Title: SufBD protein (ZMO0426), Zymomonas mobilis

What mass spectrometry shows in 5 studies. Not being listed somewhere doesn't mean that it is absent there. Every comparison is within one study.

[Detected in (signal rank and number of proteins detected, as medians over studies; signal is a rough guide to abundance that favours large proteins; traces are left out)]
• cultured cells; rank 660 of 1500 (5 studies, 570 to 770)

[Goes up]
• oxygen exposure for 30 min vs anaerobic time zero [Zymomonas mobilis ZM4 cultures in minimal glucose medium]: 1.7x (n=3)
• oxygen exposure for 60 min vs anaerobic time zero [Zymomonas mobilis ZM4 cultures in minimal glucose medium]: 2.4x (n=3)
• oxygen exposure for 120 min vs anaerobic time zero [Zymomonas mobilis ZM4 cultures in minimal glucose medium]: 3.2x (n=3)
• aerobic vs anaerobic growth, rich medium, growth phase [Zymomonas mobilis ZM4 cells grown in rich medium with glucose]: 4.3x (n=3)
• aerobic vs anaerobic growth, rich medium, stationary phase [Zymomonas mobilis ZM4 cells grown in rich medium with glucose]: 5.8x (n=3)
• minimal vs rich medium, anaerobic, stationary phase [Zymomonas mobilis ZM4 cells grown in minimal medium with glucose vs Zymomonas mobilis ZM4 cells grown in rich medium with glucose]: 1.5x (n=3)

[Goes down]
• sucrose-adapted growth vs glucose growth [extracellular fraction (culture supernatant) of Zymomonas mobilis ZM4 expressing Caulobacter crescentus glycosyl hydrolase GH3]: 1.8x (n=3)